# Mus musculus Q3U6N9 UPF0488 protein C8orf33 homolog

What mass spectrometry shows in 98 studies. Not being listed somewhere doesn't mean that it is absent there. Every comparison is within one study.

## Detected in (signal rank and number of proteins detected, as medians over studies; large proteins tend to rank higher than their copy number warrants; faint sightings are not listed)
  IMG microglial cells	#2300 of 8100 (1 study)
  CGR8 cells	#2500 of 6000 (1 study)
  activated CD4+ T cells	#2200 of 4800 (1 study)
  muscle stem cells	#2700 of 6900 (1 study)
  C2C12 myotubes	#2000 of 3600 (1 study)
  naive CD4+ T cells	#2100 of 3800 (1 study)
  spinal cord stem cell cultures	#3000 of 7700 (1 study)
  blood progenitor cells	#3400 of 8300 (1 study)
  embryonic stem cells	#2800 of 5700 (16 studies, middle half 2500 to 3300)
  J774A.1 cells	#2900 of 5900 (1 study)
  lung adenocarcinoma cells	#2800 of 5500 (1 study)
  neuroblastoma tumor	#3500 of 8200 (2 studies, 2400 to 4600)
  BMA3.1A7 cells	#2900 of 5500 (1 study)
  RAW264.7 cells	#3100 of 6200 (1 study)
  CD8+ T cells	#3200 of 6700 (9 studies, middle half 2900 to 4300)
  MEF cells	#2900 of 5100 (1 study)
  immortalized bone marrow-derived macrophages	#3200 of 6300 (1 study)
  hematopoietic progenitor cells	#3400 of 6600 (1 study)
  embryonic fibroblasts	#3400 of 6400 (8 studies, middle half 2700 to 4000)
  pluripotent stem cells	#3600 of 7000 (1 study)
  NIH-3T3 cells	#3600 of 6800 (3 studies, 3100 to 3800)
  testis	#4300 of 9600 (2 studies, 2800 to 5700)
  Ba/F3 cells	#3300 of 5700 (1 study)
  gastruloids	#3300 of 5500 (1 study)
  spermatogonia	#3400 of 5900 (2 studies, 2600 to 4300)
  T cells	#3900 of 7400 (1 study)
  spermatocytes	#3900 of 7000 (1 study)
  BV-2 cells	#3900 of 7100 (2 studies, 3200 to 4600)
  pancreatic cancer cells	#3900 of 7100 (1 study)
  glomerulus	#3800 of 6300 (1 study)
  lymph node T cells	#4000 of 7000 (1 study)
  embryo head	#4200 of 7400 (1 study)
  head	#3700 of 5800 (1 study)
  Th2 cells	#4200 of 7200 (1 study)
  fibroblasts	#4400 of 7900 (1 study)
  round spermatids	#4200 of 7000 (1 study)
  embryo	#3900 of 5700 (1 study)
  bone marrow inflammatory monocytes	#4200 of 6700 (1 study)
  activated B cells	#4500 of 7800 (2 studies, 3800 to 5300)
  microglia	#4500 of 7000 (1 study)
  liver	#4600 of 7500 (2 studies, 2500 to 6800)
  pancreas	#4800 of 7900 (1 study)
  CD4+ T cells	#4600 of 7200 (4 studies, 3600 to 5100)
  tenocytes	#4300 of 6200 (1 study)
  bone marrow-derived macrophages	#4900 of 8000 (2 studies, 4600 to 5300)
  cytotoxic T cells	#4400 of 6400 (2 studies, 4200 to 4600)
  anterior presomitic mesoderm	#4800 of 7500 (1 study)
  peritoneal macrophages	#4700 of 6800 (1 study)
  somites	#5000 of 7500 (1 study)
  posterior presomitic mesoderm	#5000 of 7400 (1 study)
  kidney glomerulus	#5500 of 8800 (1 study)
  kidney	#5100 of 7400 (3 studies, 1700 to 6800)
  Hepa 1-6 cells	#5400 of 7800 (1 study)
  hepatoma cells	#5800 of 8600 (1 study)
  colon	#6000 of 8800 (1 study)

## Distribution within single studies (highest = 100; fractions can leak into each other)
  fractions of neural stem cells: cytosol 100, whole 52, nucleus 30

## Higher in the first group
  LPS + IL-4 stimulation vs naive [primary B cells from mouse lymph nodes, activated in culture]: 2.3× (n=3)
  activated vs naive [primary B cells from mouse lymph nodes]: 1.8× (n=3)
  LPS and IL-4 (24 h) vs naive [CD19+ B cells sorted from lymph nodes of adult C57BL/6 mice]: 1.6× (n=3)
  anti-CD40 + IL-4 (40 h) vs naive [B cells purified from lymph nodes of adult C57BL/6 mice]: 1.5× (n=3)
  anti-IgM + anti-CD40 + IL-4 (40 h) vs naive [B cells purified from lymph nodes of adult C57BL/6 mice]: 1.6× (n=3)
  anti-IgM + IL-4 (40 h) vs naive [B cells purified from lymph nodes of adult C57BL/6 mice]: 1.6× (n=3)
  blastocyst vs full-grown oocyte [blastocysts from C57BL/6J female x PWK/PhJ male mice, cultured in vitro from 8-cell embryos vs full-grown oocytes of C57BL/6J female mice]: quantified only in Blastocyst (n=2)
  wild-type C. rodentium-attached cells (6 dpi) vs uninfected [EpCAM+ colonic epithelial cells sorted from distal colon of C57BL/6 mice]: 1.5× (n=3)
  CRM12 C. rodentium-attached cells (6 dpi) vs uninfected [EpCAM+ colonic epithelial cells sorted from distal colon of C57BL/6 mice]: 1.6× (n=3)
  day 3 vs day 0 of reprogramming, wild-type [mouse embryonic fibroblasts and early iPSC colonies during reprogramming with Yamanaka factors]: 1.7× (n=3)
  treated vs untreated [ileum of mice]: quantified only in ileum treated (n=8)
  Psmb7 knockout vs ROSA control knockout, both stimulated with LPS [RAW264.7-Dox-Cas9 mouse macrophage cells with Cas9 induced by doxycycline]: 1.5× (n=3)

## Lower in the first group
  sorafenib vs DMSO [C2C12 mouse myotubes]: quantified only in DMSO control (n=3)
  CYLD-deficient vs wild-type, day 3 of reprogramming [mouse embryonic fibroblasts and early iPSC colonies during reprogramming with Yamanaka factors]: 1.8× (n=3)
  2iL to serum/LIF for 7 days vs 2iL [mouse E14Tg2a embryonic stem cells]: 1.7× (n=3)
  osmotic stress (sucrose 450 mosm/L, 24 h) vs control medium, both mock transfected [mouse embryonic fibroblast (MEF) cells]: 1.7× (n=5)
  osmotic stress (sucrose 450 mosm/L, 24 h) vs control medium, both Bpgm knockdown [mouse embryonic fibroblast (MEF) cells]: 1.6× (n=5)
  postnatal day 5 vs day 2 [oocytes isolated from mouse ovaries]: 3× (n=6)
  24 h 2D culture of primary hepatocytes vs whole liver [primary hepatocytes isolated from liver of adult male C57BL/6NTac mice and 2D-cultured vs liver of adult male C57BL/6NTac mice]: quantified only in Liver (n=8)
  round spermatids vs late diplotene spermatocytes [sorted male germ cells from mouse testis]: 1.5× (n=3)
  4 weeks vs 1 week of age [spleen of C57BL/6J mice]: 1.6× (n=10)

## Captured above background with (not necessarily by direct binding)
  FUS pull-down vs control pull-down [affinity pull-downs from cultured mouse cells]: 3.7× (n=4)
  EU-labelled vs no-EU control, 0 h of NANOG degradation [EU-RNA click-chemistry pull-downs from mouse embryonic stem cells]: quantified only in EU 0 h (n=3)

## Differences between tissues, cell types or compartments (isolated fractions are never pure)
  nucleus vs whole cell input [mouse neural stem cells]: 1.7× lower (n=4)
  nucleus vs cytosol [mouse neural stem cells]: 3.4× lower (n=4)

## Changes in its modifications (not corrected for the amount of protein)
  S31 phosphorylation (Q3U6N9): BCNU and auranofin (2 h) vs untreated, both stimulated with insulin [3T3-L1 adipocytes differentiated in culture from fibroblasts]: 1.5× lower (n=4)
  S31 phosphorylation (Q3U6N9): JAK2 V617F vs wild-type JAK2, both untreated [mouse Ba/F3 pro-B cells expressing JAK2]: 2× lower (n=4)
  S31 phosphorylation (Q3U6N9): day 3 vs day 1 after plating, Erk1 R84H [mouse NIH3T3 cell clones stably expressing human Erk1]: 4× lower (n=3)
  S33 phosphorylation (Q3U6N9): JAK2 V617F vs wild-type JAK2, both untreated [mouse Ba/F3 pro-B cells expressing JAK2]: 1.8× lower (n=4)